TG 56:11

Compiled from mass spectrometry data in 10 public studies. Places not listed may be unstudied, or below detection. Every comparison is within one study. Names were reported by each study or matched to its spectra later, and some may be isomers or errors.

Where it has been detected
- liver (Mus musculus) | 3 studies
- blood serum (Homo sapiens) | 2 studies
- blood plasma (Homo sapiens) | 1 study
- BT-549 cells (Homo sapiens) | 1 study
- kidney (Mus musculus) | 1 study
- retina (Mus musculus) | 1 study
- sciatic nerve (Mus musculus) | 1 study
- blood plasma (Mus musculus) | 1 study
- epididymal adipose tissue (Mus musculus) | 1 study
- cerebral cortex (Mus musculus) | 1 study
- skeletal muscle (Mus musculus) | 1 study
- blood plasma (Rattus norvegicus) | 1 study

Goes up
- eleostearic acid (25 µM, 8 h) vs vehicle, both with non-targeting siRNA [human BT-549 breast cancer cells]: 450x (n=3)
- eleostearic acid (25 µM, 8 h) vs vehicle, both with ACSL1 siRNA [human BT-549 breast cancer cells]: 220x (n=3)
- fish oil vs control [colon of rats]: 73x (n=3)
- fish oil vs no fish oil, both with AOM [colon of rats]: 24x (n=3)

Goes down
- aged (112 weeks) vs young (8 weeks) [cerebral cortex of male C57BL/6J mice]: 1.7x (n=5)
- aged (112 weeks) vs young (8 weeks) [liver of male C57BL/6J mice]: 2.4x (n=5)